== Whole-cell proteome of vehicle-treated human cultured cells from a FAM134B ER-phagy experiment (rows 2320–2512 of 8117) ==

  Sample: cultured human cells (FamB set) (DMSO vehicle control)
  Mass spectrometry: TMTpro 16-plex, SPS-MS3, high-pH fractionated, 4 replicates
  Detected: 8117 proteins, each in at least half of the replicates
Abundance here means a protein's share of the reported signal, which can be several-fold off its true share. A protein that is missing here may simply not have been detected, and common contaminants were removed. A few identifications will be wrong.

2320. RPS28 (Small ribosomal subunit protein eS28) [P62857] [0.012%]
2321. VPS45 (Vacuolar protein sorting-associated protein 45) [Q9NRW7] [0.012%]
2322. MICALL2 (MICAL-like protein 2) [Q8IY33] [0.012%]
2323. GTF3C2 (General transcription factor 3C polypeptide 2) [Q8WUA4] [0.012%]
2324. PALM (Paralemmin-1) [O75781] [0.012%]
2325. TSN (Translin) [Q15631] [0.012%]
2326. S100A13 (Protein S100-A13) [Q99584] [0.012%]
2327. PPP1R7 (Protein phosphatase 1 regulatory subunit 7) [Q15435] [0.012%]
2328. USP16 (Ubiquitin carboxyl-terminal hydrolase 16) [Q9Y5T5] [0.012%]
2329. ATP6V0A1 (V-type proton ATPase 116 kDa subunit a 1) [Q93050] [0.012%]
2330. CMSS1 (Protein CMSS1) [Q9BQ75] [0.012%]
2331. COX5A (Cytochrome c oxidase subunit 5A, mitochondrial) [P20674] [0.012%]
2332. DOCK6 (Dedicator of cytokinesis protein 6) [Q96HP0] [0.012%]
2333. TMED7 (Transmembrane emp24 domain-containing protein 7) [Q9Y3B3] [0.012%]
2334. NT5DC2 (5'-nucleotidase domain-containing protein 2) [Q9H857] [0.012%]
2335. ECE1 (Endothelin-converting enzyme 1) [P42892] [0.012%]
2336. MPP7 (MAGUK p55 subfamily member 7) [Q5T2T1] [0.012%]
2337. NDUFB6 (NADH dehydrogenase [ubiquinone] 1 beta subcomplex subunit 6) [O95139] [0.012%]
2338. PPP2R5E (Serine/threonine-protein phosphatase 2A 56 kDa regulatory subunit epsilon isoform) [Q16537] [0.012%]
2339. ABCC4 (ATP-binding cassette sub-family C member 4) [O15439] [0.012%]
2340. BPNT2 (Golgi-resident adenosine 3',5'-bisphosphate 3'-phosphatase) [Q9NX62] [0.012%]
2341. MRPL46 (Large ribosomal subunit protein mL46) [Q9H2W6] [0.012%]
2342. FKBP8 (Peptidyl-prolyl cis-trans isomerase FKBP8) [Q14318] [0.012%]
2343. STX5 (Syntaxin-5) [Q13190] [0.012%]
2344. ARVCF (Splicing regulator ARVCF) [O00192] [0.012%]
2345. MRPS23 (Small ribosomal subunit protein mS23) [Q9Y3D9] [0.012%]
2346. STXBP2 (Syntaxin-binding protein 2) [Q15833] [0.012%]
2347. MIS18A (Protein Mis18-alpha) [Q9NYP9] [0.012%]
2348. PTCD1 (Pentatricopeptide repeat-containing protein 1, mitochondrial) [O75127] [0.012%]
2349. NSD3 (Histone-lysine N-methyltransferase NSD3) [Q9BZ95] [0.012%]
2350. TBL2 (Transducin beta-like protein 2) [Q9Y4P3] [0.012%]
2351. FAT1 (Protocadherin Fat 1) [Q14517] [0.012%]
2352. SET (Protein SET) [Q01105] [0.012%]
2353. GGCT (Gamma-glutamylcyclotransferase) [O75223] [0.012%]
2354. EIF2B2 (Translation initiation factor eIF2B subunit beta) [P49770] [0.012%]
2355. U2AF1 (Splicing factor U2AF 35 kDa subunit) [Q01081] [0.012%]
2356. PDLIM4 (PDZ and LIM domain protein 4) [P50479] [0.012%]
2357. ZNF280C (Zinc finger protein 280C) [Q8ND82] [0.012%]
2358. TAGLN (Transgelin) [Q01995] [0.012%]
2359. SMARCA2 (SWI/SNF-related matrix-associated actin-dependent regulator of chromatin subfamily A member 2) [P51531] [0.012%]
2360. BNIP1 (Vesicle transport protein SEC20) [Q12981] [0.012%]
2361. HRAS (GTPase HRas) [P01112] [0.012%]
2362. MAN2B1 (Lysosomal alpha-mannosidase) [O00754] [0.012%]
2363. MIB1 (E3 ubiquitin-protein ligase MIB1) [Q86YT6] [0.012%]
2364. SNRPG (Small nuclear ribonucleoprotein G) [P62308] [0.012%]
2365. HTATIP2 (Protein HTATIP2) [Q9BUP3] [0.012%]
2366. DOCK5 (Dedicator of cytokinesis protein 5) [Q9H7D0] [0.012%]
2367. AK3 (GTP:AMP phosphotransferase AK3, mitochondrial) [Q9UIJ7] [0.012%]
2368. RPF2 (Ribosome production factor 2 homolog) [Q9H7B2] [0.012%]
2369. BUD31 (Protein BUD31 homolog) [P41223] [0.012%]
2370. RETSAT (All-trans-retinol 13,14-reductase) [Q6NUM9] [0.012%]
2371. RAB6A (Ras-related protein Rab-6A) [P20340] [0.012%]
2372. INTS14 (Integrator complex subunit 14) [Q96SY0] [0.012%]
2373. LRRC47 (Leucine-rich repeat-containing protein 47) [Q8N1G4] [0.012%]
2374. TSPYL5 (Testis-specific Y-encoded-like protein 5) [Q86VY4] [0.012%]
2375. TMA7 (Translation machinery-associated protein 7) [Q9Y2S6] [0.012%]
2376. AKAP8 (A-kinase anchor protein 8) [O43823] [0.012%]
2377. CHD2 (Chromodomain-helicase-DNA-binding protein 2) [O14647] [0.012%]
2378. ADD1 (Alpha-adducin) [P35611] [0.012%]
2379. ADGRE5 (Adhesion G protein-coupled receptor E5) [P48960] [0.012%]
2380. TONSL (Tonsoku-like protein) [Q96HA7] [0.012%]
2381. RAB35 (Ras-related protein Rab-35) [Q15286] [0.012%]
2382. TACC1 (Transforming acidic coiled-coil-containing protein 1) [O75410] [0.012%]
2383. GNL1 (Guanine nucleotide-binding protein-like 1) [P36915] [0.012%]
2384. THBS1 (Thrombospondin-1) [P07996] [0.012%]
2385. METTL17 (Ribosome assembly protein METTL17, mitochondrial) [Q9H7H0] [0.012%]
2386. ZNHIT6 (Box C/D snoRNA protein 1) [Q9NWK9] [0.012%]
2387. SPR (Sepiapterin reductase) [P35270] [0.012%]
2388. ORC2 (Origin recognition complex subunit 2) [Q13416] [0.012%]
2389. CEP135 (Centrosomal protein of 135 kDa) [Q66GS9] [0.012%]
2390. TAF2 (Transcription initiation factor TFIID subunit 2) [Q6P1X5] [0.012%]
2391. SRPK2 (SRSF protein kinase 2) [P78362] [0.012%]
2392. SNTB2 (Beta-2-syntrophin) [Q13425] [0.012%]
2393. FASTKD5 (FAST kinase domain-containing protein 5, mitochondrial) [Q7L8L6] [0.012%]
2394. CWC27 (Spliceosome-associated protein CWC27 homolog) [Q6UX04] [0.012%]
2395. NIT2 (Omega-amidase NIT2) [Q9NQR4] [0.012%]
2396. PRC1 (Protein regulator of cytokinesis 1) [O43663] [0.012%]
2397. WDR11 (WD repeat-containing protein 11) [Q9BZH6] [0.012%]
2398. UBLCP1 (Ubiquitin-like domain-containing CTD phosphatase 1) [Q8WVY7] [0.012%]
2399. RINT1 (RAD50-interacting protein 1) [Q6NUQ1] [0.012%]
2400. CORO1B (Coronin-1B) [Q9BR76] [0.012%]
2401. TIGAR (Fructose-2,6-bisphosphatase TIGAR) [Q9NQ88] [0.012%]
2402. PGP (Glycerol-3-phosphate phosphatase) [A6NDG6] [0.012%]
2403. NME7 (Nucleoside diphosphate kinase homolog 7) [Q9Y5B8] [0.012%]
2404. CHD3 (Chromodomain-helicase-DNA-binding protein 3) [Q12873] [0.012%]
2405. HARS2 (Histidine--tRNA ligase, mitochondrial) [P49590] [0.012%]
2406. PSMB6 (Proteasome subunit beta type-6) [P28072] [0.012%]
2407. DIAPH3 (Protein diaphanous homolog 3) [Q9NSV4] [0.012%]
2408. SYNPO (Synaptopodin) [Q8N3V7] [0.012%]
2409. PIP4K2A (Phosphatidylinositol 5-phosphate 4-kinase type-2 alpha) [P48426] [0.011%]
2410. RPTOR (Regulatory-associated protein of mTOR) [Q8N122] [0.011%]
2411. BAG5 (BAG family molecular chaperone regulator 5) [Q9UL15] [0.011%]
2412. DFFA (DNA fragmentation factor subunit alpha) [O00273] [0.011%]
2413. DNMT3A (DNA (cytosine-5)-methyltransferase 3A) [Q9Y6K1] [0.011%]
2414. SNRPD3 (Small nuclear ribonucleoprotein Sm D3) [P62318] [0.011%]
2415. CDH2 (Cadherin-2) [P19022] [0.011%]
2416. SBF1 (Myotubularin-related protein 5) [O95248] [0.011%]
2417. SLC25A6 (ADP/ATP translocase 3) [P12236] [0.011%]
2418. EXOSC3 (Exosome complex component RRP40) [Q9NQT5] [0.011%]
2419. TIPRL (TIP41-like protein) [O75663] [0.011%]
2420. ARHGEF40 (Rho guanine nucleotide exchange factor 40) [Q8TER5] [0.011%]
2421. NUDCD1 (NudC domain-containing protein 1) [Q96RS6] [0.011%]
2422. PARVA (Alpha-parvin) [Q9NVD7] [0.011%]
2423. TRIP6 (Thyroid receptor-interacting protein 6) [Q15654] [0.011%]
2424. DOCK10 (Dedicator of cytokinesis protein 10) [Q96BY6] [0.011%]
2425. CDK2 (Cyclin-dependent kinase 2) [P24941] [0.011%]
2426. MBNL1 (Muscleblind-like protein 1) [Q9NR56] [0.011%]
2427. IPO8 (Importin-8) [O15397] [0.011%]
2428. TUBA4A (Tubulin alpha-4A chain) [P68366] [0.011%]
2429. KDM5C (Lysine-specific demethylase 5C) [P41229] [0.011%]
2430. IBTK (Inhibitor of Bruton tyrosine kinase) [Q9P2D0] [0.011%]
2431. RABGGTA (Geranylgeranyl transferase type-2 subunit alpha) [Q92696] [0.011%]
2432. ATP1A3 (Sodium/potassium-transporting ATPase subunit alpha-3) [P13637] [0.011%]
2433. VAMP7 (Vesicle-associated membrane protein 7) [P51809] [0.011%]
2434. PACSIN3 (Protein kinase C and casein kinase substrate in neurons protein 3) [Q9UKS6] [0.011%]
2435. RPP30 (Ribonuclease P protein subunit p30) [P78346] [0.011%]
2436. PPIG (Peptidyl-prolyl cis-trans isomerase G) [Q13427] [0.011%]
2437. H2AX (Histone H2AX) [P16104] [0.011%]
2438. TANC1 (Protein TANC1) [Q9C0D5] [0.011%]
2439. SAMM50 (Sorting and assembly machinery component 50 homolog) [Q9Y512] [0.011%]
2440. PTGR1 (Prostaglandin reductase 1) [Q14914] [0.011%]
2441. NEDD1 (Protein NEDD1) [Q8NHV4] [0.011%]
2442. ANKHD1 (Ankyrin repeat and KH domain-containing protein 1) [Q8IWZ3] [0.011%]
2443. ARHGAP1 (Rho GTPase-activating protein 1) [Q07960] [0.011%]
2444. SPCS2 (Signal peptidase complex subunit 2) [Q15005] [0.011%]
2445. SUN1 (SUN domain-containing protein 1) [O94901] [0.011%]
2446. HELZ (Probable helicase with zinc finger domain) [P42694] [0.011%]
2447. TAF1 (Transcription initiation factor TFIID subunit 1) [P21675] [0.011%]
2448. SP1 (Transcription factor Sp1) [P08047] [0.011%]
2449. MICAL2 ([F-actin]-monooxygenase MICAL2) [O94851] [0.011%]
2450. EHBP1 (EH domain-binding protein 1) [Q8NDI1] [0.011%]
2451. CDCA8 (Borealin) [Q53HL2] [0.011%]
2452. FBXO28 (F-box only protein 28) [Q9NVF7] [0.011%]
2453. TBK1 (Serine/threonine-protein kinase TBK1) [Q9UHD2] [0.011%]
2454. AFG2B (ATPase family gene 2 protein homolog B) [Q9BVQ7] [0.011%]
2455. DNAJB2 (DnaJ homolog subfamily B member 2) [P25686] [0.011%]
2456. TOP3A (DNA topoisomerase 3-alpha) [Q13472] [0.011%]
2457. PREPL (Prolyl endopeptidase-like) [Q4J6C6] [0.011%]
2458. DHODH (Dihydroorotate dehydrogenase (quinone), mitochondrial) [Q02127] [0.011%]
2459. MAP2K1 (Dual specificity mitogen-activated protein kinase kinase 1) [Q02750] [0.011%]
2460. GNA13 (Guanine nucleotide-binding protein subunit alpha-13) [Q14344] [0.011%]
2461. NELFA (Negative elongation factor A) [Q9H3P2] [0.011%]
2462. SRSF2 (Serine/arginine-rich splicing factor 2) [Q01130] [0.011%]
2463. IPO11 (Importin-11) [Q9UI26] [0.011%]
2464. DPP9 (Dipeptidyl peptidase 9) [Q86TI2] [0.011%]
2465. JMJD1C (Probable JmjC domain-containing histone demethylation protein 2C) [Q15652] [0.011%]
2466. SLMAP (Sarcolemmal membrane-associated protein) [Q14BN4] [0.011%]
2467. PRKACA (cAMP-dependent protein kinase catalytic subunit alpha) [P17612] [0.011%]
2468. RDH11 (Retinol dehydrogenase 11) [Q8TC12] [0.011%]
2469. TM9SF3 (Transmembrane 9 superfamily member 3) [Q9HD45] [0.011%]
2470. ABRAXAS2 (BRISC complex subunit Abraxas 2) [Q15018] [0.011%]
2471. PFDN1 (Prefoldin subunit 1) [O60925] [0.011%]
2472. GABARAPL2 (Gamma-aminobutyric acid receptor-associated protein-like 2) [P60520] [0.011%]
2473. NFXL1 (NF-X1-type zinc finger protein NFXL1) [Q6ZNB6] [0.011%]
2474. ABCB1 (ATP-dependent translocase ABCB1) [P08183] [0.011%]
2475. MT2A (Metallothionein-2) [P02795] [0.011%]
2476. MBD3 (Methyl-CpG-binding domain protein 3) [O95983] [0.011%]
2477. DICER1 (Endoribonuclease Dicer) [Q9UPY3] [0.011%]
2478. DNAJB4 (DnaJ homolog subfamily B member 4) [Q9UDY4] [0.011%]
2479. WDR48 (WD repeat-containing protein 48) [Q8TAF3] [0.011%]
2480. POLR2E (DNA-directed RNA polymerases I, II, and III subunit RPABC1) [P19388] [0.011%]
2481. PSAT1 (Phosphoserine aminotransferase) [Q9Y617] [0.011%]
2482. CANT1 (Soluble calcium-activated nucleotidase 1) [Q8WVQ1] [0.011%]
2483. TCP11L1 (T-complex protein 11-like protein 1) [Q9NUJ3] [0.011%]
2484. UBXN1 (UBX domain-containing protein 1) [Q04323] [0.011%]
2485. SUN2 (SUN domain-containing protein 2) [Q9UH99] [0.011%]
2486. CCZ1B (Vacuolar fusion protein CCZ1 homolog B) [P86790] [0.011%]
2487. RPS6KA3 (Ribosomal protein S6 kinase alpha-3) [P51812] [0.011%]
2488. CBX8 (Chromobox protein homolog 8) [Q9HC52] [0.011%]
2489. BPNT1 (3'(2'),5'-bisphosphate nucleotidase 1) [O95861] [0.011%]
2490. NIPSNAP2 (Protein NipSnap homolog 2) [O75323] [0.011%]
2491. NUP62 (Nuclear pore glycoprotein p62) [P37198] [0.011%]
2492. EPHX2 (Bifunctional epoxide hydrolase 2) [P34913] [0.011%]
2493. DDRGK1 (DDRGK domain-containing protein 1) [Q96HY6] [0.011%]
2494. NEPRO (Nucleolus and neural progenitor protein) [Q6NW34] [0.011%]
2495. OGFR (Opioid growth factor receptor) [Q9NZT2] [0.011%]
2496. PNO1 (RNA-binding protein PNO1) [Q9NRX1] [0.011%]
2497. STRIP1 (Striatin-interacting protein 1) [Q5VSL9] [0.011%]
2498. PREB (Guanine nucleotide-exchange factor SEC12) [Q9HCU5] [0.011%]
2499. ZNF217 (Zinc finger protein 217) [O75362] [0.011%]
2500. TEP1 (Telomerase protein component 1) [Q99973] [0.011%]
2501. RRP9 (U3 small nucleolar RNA-interacting protein 2) [O43818] [0.011%]
2502. NDUFA4 (Cytochrome c oxidase subunit NDUFA4) [O00483] [0.011%]
2503. SPATA20 (Spermatogenesis-associated protein 20) [Q8TB22] [0.011%]
2504. MRPL28 (Large ribosomal subunit protein bL28m) [Q13084] [0.011%]
2505. AASS (Alpha-aminoadipic semialdehyde synthase, mitochondrial) [Q9UDR5] [0.011%]
2506. VAT1L (Synaptic vesicle membrane protein VAT-1 homolog-like) [Q9HCJ6] [0.011%]
2507. HSPBP1 (Hsp70-binding protein 1) [Q9NZL4] [0.011%]
2508. MRPL40 (Large ribosomal subunit protein mL40) [Q9NQ50] [0.011%]
2509. DDX52 (Probable ATP-dependent RNA helicase DDX52) [Q9Y2R4] [0.011%]
2510. PSMD5 (26S proteasome non-ATPase regulatory subunit 5) [Q16401] [0.011%]
2511. LONP2 (Lon protease homolog 2, peroxisomal) [Q86WA8] [0.011%]
2512. NUDT5 (ADP-sugar pyrophosphatase) [Q9UKK9] [0.011%]